**BEX3 Protein BEX3 in Homo sapiens [Q00994]**

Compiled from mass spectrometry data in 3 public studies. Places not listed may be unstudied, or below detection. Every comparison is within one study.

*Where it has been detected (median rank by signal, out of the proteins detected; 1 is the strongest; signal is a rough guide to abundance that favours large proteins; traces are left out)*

* IMR-90 cells [rank 5900 of 8800 (1 study)]

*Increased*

* human IMR90 lung fibroblasts | 8 uM Bortezomib (4 h) vs untreated, proliferative cells | 4.5× (n=4)
* human IMR90 lung fibroblasts | 8 uM Bortezomib (4 h) vs untreated, senescent cells | 4.7× (n=4)

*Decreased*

* H9 human embryonic stem cells differentiating into induced neurons by NGN2 induction | day 2 vs day 0 of neuronal differentiation | 1.5× (n=2)
* H9 human embryonic stem cells differentiating into induced neurons by NGN2 induction | day 4 vs day 0 of neuronal differentiation | 2× (n=2)
* H9 human embryonic stem cells differentiating into induced neurons by NGN2 induction | day 6 vs day 0 of neuronal differentiation | 1.5× (n=2)
* H9 human embryonic stem cells differentiating into induced neurons by NGN2 induction | day 8 vs day 0 of neuronal differentiation | 2.1× (n=2); this study has 2 more such comparisons

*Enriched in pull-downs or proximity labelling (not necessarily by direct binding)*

* anti-HA pull-downs from FBXO31-knockout human HEK293T cells expressing HA-FBXO31(ΔF-box, D334N) vs FBXO31-knockout human HEK293T cells without HA-tagged bait, anti-HA pull-downs | HA-FBXO31(ΔF-box, D334N) pull-down vs no-bait control, untreated cells | quantified only in D334N IP (n=3)